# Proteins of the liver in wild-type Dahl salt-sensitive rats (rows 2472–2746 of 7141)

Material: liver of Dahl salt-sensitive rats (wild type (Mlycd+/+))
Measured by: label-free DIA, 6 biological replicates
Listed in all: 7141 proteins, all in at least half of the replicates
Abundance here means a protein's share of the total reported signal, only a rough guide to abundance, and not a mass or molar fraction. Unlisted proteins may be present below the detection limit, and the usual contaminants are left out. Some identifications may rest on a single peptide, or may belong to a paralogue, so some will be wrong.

Csnk2a2 – Casein kinase II subunit alpha  24 ppm
Vill – Villin-like  24 ppm
Atp6v1g1 – V-type proton ATPase subunit G  24 ppm
Ces2i – Carboxylic ester hydrolase  24 ppm
Kif1b – Kinesin-like protein KIF1B  24 ppm
Q5U2U3  24 ppm
Tp53i11 – Tumor protein p53-inducible protein 11  24 ppm
Cul5 – Cullin-5  24 ppm
Rps5 – Small ribosomal subunit protein uS7  24 ppm
Pisd – Phosphatidylserine decarboxylase proenzyme, mitochondrial  24 ppm
Ap3m1 – AP-3 complex subunit mu-1  24 ppm
Plekhf2 – Pleckstrin homology domain-containing family F member 2  24 ppm
Flot2 – Flotillin-2  24 ppm
A0A8I5ZP60  24 ppm
Tcerg1 – Transcription elongation regulator 1  24 ppm
Casp6 – Caspase-6  24 ppm
Dcps – m7GpppX diphosphatase  24 ppm
Arpin – Arpin  24 ppm
Pex5 – Peroxisomal targeting signal 1 receptor  24 ppm
Rdh14 – Retinol dehydrogenase 14  24 ppm
Rab29 – Ras-related protein Rab-7L1  24 ppm
Nudt16 – U8 snoRNA-decapping enzyme  24 ppm
Lbr – Delta(14)-sterol reductase LBR  24 ppm
Adap2 – Arf-GAP with dual PH domain-containing protein 2  24 ppm
Larp7 – La-related protein 7  24 ppm
Smarca2 – SWI/SNF related, matrix associated, actin dependent regulator of chromatin, subfamily a, member 2  24 ppm
Sirt2 – NAD-dependent protein deacetylase sirtuin-2  24 ppm
Fam210a – Protein FAM210A  24 ppm
Syap1 – Synapse-associated protein 1  24 ppm
Gtf2i – General transcription factor II-I  24 ppm
Abhd1 – Protein ABHD1  24 ppm
Slk – STE20-like serine/threonine-protein kinase  24 ppm
Gbf1 – Golgi brefeldin A resistant guanine nucleotide exchange factor 1  24 ppm
Ipo5 – Importin 5  24 ppm
Ranbp3 – Ran-binding protein 3  24 ppm
Tatdn1 – Deoxyribonuclease TATDN1  24 ppm
Etnk2 – Ethanolamine kinase 2  24 ppm
Hmox1 – Heme oxygenase 1  24 ppm
Kpna3 – Importin subunit alpha  24 ppm
Jaml – Junction adhesion molecule like  24 ppm
Agk – Acylglycerol kinase, mitochondrial  23 ppm
A0A8J8XB26  23 ppm
Apoc2 – Apolipoprotein C-II  23 ppm
Lars2 – leucine--tRNA ligase  23 ppm
B0K013  23 ppm
Nudt3 – Diphosphoinositol polyphosphate phosphohydrolase 1  23 ppm
B0BN19  23 ppm
Selenoi – Selenoprotein I  23 ppm
Erlin1 – Erlin-1  23 ppm
Adck5 – AarF domain containing kinase 5  23 ppm
Stab2 – Stabilin-2  23 ppm
Wars2 – tryptophan--tRNA ligase  23 ppm
Ogfod3 – 2-oxoglutarate and iron-dependent oxygenase domain-containing protein 3  23 ppm
Eps15 – Epidermal growth factor receptor pathway substrate 15  23 ppm
Aup1 – Lipid droplet-regulating VLDL assembly factor AUP1  23 ppm
Col1a1 – Collagen alpha-1(I) chain  23 ppm
Nadk – NAD kinase  23 ppm
Purb – Transcriptional regulator protein Pur-beta  23 ppm
Mgll – Monoglyceride lipase  23 ppm
Os9 – Protein OS-9  23 ppm
Cd81 – CD81 antigen  23 ppm
Amfr – E3 ubiquitin-protein ligase AMFR  23 ppm
Syngr1 – Synaptogyrin-1  23 ppm
Pnldc1 – PARN like ribonuclease domain containing exonuclease 1  23 ppm
Dusp3 – Dual specificity protein phosphatase  23 ppm
Tmtc3 – dolichyl-phosphate-mannose--protein mannosyltransferase  23 ppm
Ank1 – Ankyrin 1  23 ppm
Evi5 – Ecotropic viral integration site 5  23 ppm
Ppp2r2a – Serine/threonine-protein phosphatase 2A 55 kDa regulatory subunit B alpha isoform  23 ppm
Gch1 – GTP cyclohydrolase 1  23 ppm
Ctnnbl1 – Beta-catenin-like protein 1  23 ppm
Cryzl1 – Crystallin zeta like 1  23 ppm
Arglu1 – Arginine and glutamate-rich protein 1  23 ppm, found in 5 of 6
Faf1 – FAS-associated factor 1  23 ppm
Fxn – Frataxin, mitochondrial  23 ppm
Fndc3b – Fibronectin type III domain containing 3B  23 ppm
Acsm5 – Acyl-coenzyme A synthetase ACSM5, mitochondrial  23 ppm
Gaa – Lysosomal alpha-glucosidase  23 ppm
Psat1 – Phosphoserine aminotransferase  23 ppm
Exosc8 – Ribosomal RNA-processing protein 43  23 ppm
Ttll12 – Tubulin tyrosine ligase like 12  23 ppm
Dync1i2 – Cytoplasmic dynein 1 intermediate chain 2  23 ppm
Slc30a7 – Zinc transporter 7  23 ppm
Acot8 – Acyl-coenzyme A thioesterase 8  23 ppm
Polb – DNA polymerase beta  23 ppm
Cideb – Lipid transferase CIDEB  23 ppm
Rab8a – Ras-related protein Rab-8A  23 ppm
Tomm22 – Mitochondrial import receptor subunit TOM22 homolog  23 ppm
Mrpl43 – Large ribosomal subunit protein mL43  23 ppm
Dtd1 – D-aminoacyl-tRNA deacylase  23 ppm
Galns – N-acetylgalactosamine-6-sulfatase  23 ppm
Pycard – PYD and CARD domain containing  23 ppm
Dcun1d1 – DCN1-like protein  23 ppm
Phf11 – PHD finger protein 11  23 ppm
Prps2 – Ribose-phosphate pyrophosphokinase 2  23 ppm
Nup62 – Nuclear pore glycoprotein p62  22 ppm
Ggact – Gamma-glutamylaminecyclotransferase  22 ppm
Ptcd3 – Small ribosomal subunit protein mS39  22 ppm
Emc3 – ER membrane protein complex subunit 3  22 ppm
Cept1 – Choline/ethanolaminephosphotransferase 1  22 ppm
Pds5b – Sister chromatid cohesion protein PDS5 homolog B  22 ppm
Snf8 – Vacuolar-sorting protein SNF8  22 ppm
Ppip5k2 – Inositol hexakisphosphate and diphosphoinositol-pentakisphosphate kinase  22 ppm
Mlxipl – Carbohydrate-responsive element-binding protein  22 ppm
Rnase4 – Ribonuclease 4  22 ppm
Cr1l – Complement component receptor 1-like protein  22 ppm
Mrpl49 – Large ribosomal subunit protein mL49  22 ppm
Fermt3 – FERM domain containing kindlin 3  22 ppm
Pcnp – PEST proteolytic signal-containing nuclear protein  22 ppm
Eif2ak2 – Interferon-induced, double-stranded RNA-activated protein kinase  22 ppm
Rab8b – Ras-related protein Rab-8B  22 ppm
Atp7b – Copper-transporting ATPase 2  22 ppm
Gna11 – Guanine nucleotide-binding protein subunit alpha-11  22 ppm
Eva1a – Eva-1 homolog A, regulator of programmed cell death  22 ppm
Ssbp1 – Single-stranded DNA-binding protein, mitochondrial  22 ppm
Spta1 – Spectrin alpha chain, erythrocytic 1  22 ppm
Pcdh1 – Protocadherin 1  22 ppm
Commd9 – COMM domain containing 9  22 ppm
Nup210 – Nuclear pore membrane glycoprotein 210  22 ppm
D4A4P4  22 ppm
Pofut1 – GDP-fucose protein O-fucosyltransferase 1  22 ppm
Timm21 – Mitochondrial import inner membrane translocase subunit Tim21  22 ppm
Ndufaf1 – Complex I intermediate-associated protein 30, mitochondrial  22 ppm
Cog7 – Conserved oligomeric Golgi complex subunit 7  22 ppm
Bub3 – BUB3 mitotic checkpoint protein  22 ppm
Mcpt1 – Mast cell protease 1  22 ppm
Lman2l – Lectin, mannose-binding 2-like  22 ppm
Sart3 – Spliceosome associated factor 3, U4/U6 recycling protein  22 ppm
Fam114a1 – Family with sequence similarity 114, member A1  22 ppm
Exoc7 – Exocyst complex component 7  22 ppm
Rpa1 – Replication protein A subunit  22 ppm
Nup205 – Nucleoporin 205  22 ppm
Slc38a4 – Sodium-coupled neutral amino acid transporter 4  22 ppm
Mbnl1 – Muscleblind-like splicing regulator 1  22 ppm
Slc38a3 – Sodium-coupled neutral amino acid transporter 3  22 ppm
F11 – Coagulation factor XI  22 ppm
Yipf3 – Protein YIPF3  22 ppm
Hpgds – Hematopoietic prostaglandin D synthase  22 ppm
B2RYF6  22 ppm
Cpd – Carboxypeptidase D  22 ppm
Tsc22d1 – TSC22 domain family protein 1  22 ppm
Atp6v1d – V-type proton ATPase subunit D  22 ppm
Ubap2l – Ubiquitin associated protein 2-like  22 ppm
Wdr91 – WD repeat-containing protein 91  22 ppm
Hspa14 – Heat shock 70 kDa protein 14  22 ppm
Ccdc134 – Coiled-coil domain-containing protein 134  22 ppm
Ddx42 – ATP-dependent RNA helicase DDX42  22 ppm
A0A8I5ZQE4  22 ppm
Esrp2 – Epithelial splicing regulatory protein 2  22 ppm
Timm23 – Mitochondrial import inner membrane translocase subunit TIM23  22 ppm
Sf1 – Splicing factor 1  22 ppm
Slirp – SRA stem-loop-interacting RNA-binding protein, mitochondrial  22 ppm
Pbxip1 – Pre-B-cell leukemia transcription factor-interacting protein 1  22 ppm
Coa7 – Cytochrome c oxidase assembly factor 7  22 ppm, found in 5 of 6
Coq3 – Ubiquinone biosynthesis O-methyltransferase, mitochondrial  21 ppm
Capn1 – Calpain-1 catalytic subunit  21 ppm
Usp15 – Ubiquitin carboxyl-terminal hydrolase 15  21 ppm
Gsk3b – Glycogen synthase kinase-3 beta  21 ppm
Plod3 – Multifunctional procollagen lysine hydroxylase and glycosyltransferase LH3  21 ppm
ifitm3 – Interferon-induced transmembrane protein 3  21 ppm
Sdf2 – Stromal cell derived factor 2  21 ppm
Bfar – Bifunctional apoptosis regulator  21 ppm
Cfl2 – Cofilin 2  21 ppm
H1f2 – H1.2 linker histone, cluster member  21 ppm
Srrm2 – Serine/arginine repetitive matrix 2  21 ppm
Wdr82 – WD repeat-containing protein 82  21 ppm
Szrd1 – SUZ RNA-binding domain-containing  21 ppm
A0A8I5YCC9  21 ppm
Derl2 – Derlin  21 ppm
Kgd4 – Alpha-ketoglutarate dehydrogenase subunit 4  21 ppm
Thrsp – Thyroid hormone-inducible hepatic protein  21 ppm
Ptgs1 – Prostaglandin G/H synthase 1  21 ppm
Fam185a – Family with sequence similarity 185, member A  21 ppm
Bles03 – UPF0696 protein C11orf68 homolog  21 ppm
Stxbp3 – Syntaxin binding protein 3  21 ppm
Deptor – DEP domain containing MTOR-interacting protein  21 ppm
Sigirr – Single Ig IL-1-related receptor  21 ppm
Actr1a – Alpha-centractin  21 ppm
Q3B8R7  21 ppm
Rps26 – Small ribosomal subunit protein eS26  21 ppm
Pex14 – Peroxisomal membrane protein PEX14  21 ppm
Vps11 – Vacuolar protein sorting-associated protein 11 homolog  21 ppm
Rbpms2 – RNA binding protein, mRNA processing factor 2  21 ppm
Qki – KH domain-containing RNA-binding protein QKI  21 ppm
Emb – Embigin  21 ppm
Exoc3l2 – Exocyst complex component 3-like 2  21 ppm
Mpeg1 – Macrophage-expressed gene 1 protein  21 ppm
Otulin – ubiquitinyl hydrolase 1  21 ppm
Plcb3 – 1-phosphatidylinositol 4,5-bisphosphate phosphodiesterase beta-3  21 ppm
Uchl3 – Ubiquitin carboxyl-terminal hydrolase isozyme L3  21 ppm
Hdac6 – Protein deacetylase HDAC6  21 ppm
Atxn10 – Ataxin-10  21 ppm
Rai14 – Ankycorbin  21 ppm
Vcpip1 – Deubiquitinating protein VCPIP1  21 ppm
Atp5f1e – ATP synthase F(1) complex subunit epsilon, mitochondrial  21 ppm, found in 5 of 6
Gla – Alpha-galactosidase  21 ppm
Ubqln2 – Ubiquilin 2  21 ppm
Mospd2 – Motile sperm domain-containing protein 2  21 ppm
Ppm1f – Protein phosphatase 1F  21 ppm
Cyp2j3 – Cytochrome P450 2J3  21 ppm
Rab38 – Ras-related protein Rab  21 ppm
Uqcc1 – Ubiquinol-cytochrome c reductase complex assembly factor 1  21 ppm
Arhgef7 – Rho guanine nucleotide exchange factor 7  21 ppm
Slc25a23 – Mitochondrial adenyl nucleotide antiporter SLC25A23  21 ppm
Naa50 – N-alpha-acetyltransferase 50  21 ppm
Hip1r – Huntingtin interacting protein 1 related  21 ppm
Chmp1b2 – Charged multivesicular body protein 1B2  21 ppm
Pard3 – Partitioning defective 3 homolog  21 ppm
Nanp – N-acylneuraminate-9-phosphatase  21 ppm
Ube4a – Ubiquitin conjugation factor E4 A  21 ppm
A0A8I5ZJ57  21 ppm
Golga4 – Golgin subfamily A member 4  21 ppm
Tecpr1 – Tectonin beta-propeller repeat-containing protein 1  21 ppm
Hebp1 – Heme-binding protein 1  21 ppm
Myh14 – Myosin heavy chain 14  21 ppm
Stx4 – Syntaxin-4  21 ppm
Usp24 – ubiquitinyl hydrolase 1  21 ppm
Npc1l1 – NPC1-like intracellular cholesterol transporter 1  20 ppm
Jpt2 – Jupiter microtubule associated homolog 2  20 ppm
Rock1 – Rho-associated protein kinase 1  20 ppm
Slc25a25 – Mitochondrial adenyl nucleotide antiporter SLC25A25  20 ppm
Q5XIL4  20 ppm
Ctdsp1 – protein-serine/threonine phosphatase  20 ppm
St3gal6 – Type 2 lactosamine alpha-2,3-sialyltransferase  20 ppm
Ttc7a – Tetratricopeptide repeat protein 7A  20 ppm
Yipf2 – Protein YIPF2  20 ppm
Atxn2l – Ataxin 2-like  20 ppm
Htatip2 – Protein HTATIP2  20 ppm
Rufy3 – Protein RUFY3  20 ppm
Cavin1 – Caveolae-associated protein 1  20 ppm
Zbed5 – Zinc finger BED-type containing 5  20 ppm
Wars1 – Tryptophan--tRNA ligase, cytoplasmic  20 ppm
Tars2 – Threonine--tRNA ligase, mitochondrial  20 ppm
Itpr2 – Inositol 1,4,5-trisphosphate-gated calcium channel ITPR2  20 ppm
Appl1 – Adaptor protein, phosphotyrosine interacting with PH domain and leucine zipper 1  20 ppm
Mrps5 – Small ribosomal subunit protein uS5m  20 ppm
Necap2 – Adaptin ear-binding coat-associated protein 2  20 ppm
Pfdn5 – Prefoldin subunit 5  20 ppm
Vamp7 – Vesicle-associated membrane protein 7  20 ppm
F12 – Coagulation factor XII  20 ppm
Sf3b4 – Splicing factor 3B subunit 4  20 ppm
Tmem43 – Transmembrane protein 43  20 ppm
D4A605  20 ppm
Cog3 – Conserved oligomeric Golgi complex subunit 3  20 ppm
ENSRNOG00000063707 – Ig-like domain-containing protein  20 ppm
Sc5d – Lathosterol oxidase  20 ppm
Lmo7 – LIM domain 7  20 ppm
Chid1 – Chitinase domain-containing protein 1  20 ppm
Uap1 – UDP-N-acetylglucosamine pyrophosphorylase 1  20 ppm
Babam1 – BRISC and BRCA1-A complex member 1  20 ppm
Golga2 – Golgin subfamily A member 2  20 ppm
Eif1a – Eukaryotic translation initiation factor 1A  20 ppm
Mob1a – MOB kinase activator 1A  20 ppm
Crkl – Crk-like protein  20 ppm
Rbpms – RNA-binding protein with multiple splicing  20 ppm
Eif2b3 – Translation initiation factor eIF2B subunit gamma  20 ppm
Nup133 – Nuclear pore complex protein Nup133  20 ppm
Atp6v0c – V-type proton ATPase 16 kDa proteolipid subunit c  20 ppm
Adpgk – ADP-dependent glucokinase  20 ppm
Angptl4 – Angiopoietin-related protein 4  20 ppm, found in 5 of 6
Surf1 – Surfeit locus protein 1  20 ppm
A0A8I6AVM8  20 ppm
Myof – Myoferlin  20 ppm
Atg5 – Autophagy protein 5  20 ppm
Elovl5 – Very long chain fatty acid elongase 5  20 ppm
Zfp326 – DBIRD complex subunit ZNF326  20 ppm
Acbd3 – Golgi resident protein GCP60  20 ppm
C1galt1 – Glycoprotein-N-acetylgalactosamine 3-beta-galactosyltransferase 1  20 ppm
Ppil1 – Peptidyl-prolyl cis-trans isomerase  20 ppm
Nt5c2 – Cytosolic purine 5'-nucleotidase  20 ppm
Prodh – Proline dehydrogenase  20 ppm
Fxr1 – RNA-binding protein FXR1  20 ppm
Arfgap1 – ADP-ribosylation factor GTPase-activating protein 1  20 ppm
Rragc – Ras-related GTP-binding protein  20 ppm
Abhd2 – Monoacylglycerol lipase ABHD2  20 ppm